Chlorocebus sabaeus GLE1 – GLE1 RNA export mediator

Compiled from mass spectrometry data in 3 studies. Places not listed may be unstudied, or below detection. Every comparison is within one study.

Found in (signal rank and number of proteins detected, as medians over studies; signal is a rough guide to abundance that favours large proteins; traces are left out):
Vero E6 cells (Chlorocebus sabaeus with Severe acute respiratory syndrome coronavirus 2); no. 3000 of 6100 (1 study)
Vero E6 cells; no. 2900 of 5100 (2 studies, 2600 to 3100)
COS-7 cells; no. 4100 of 7900 (1 study)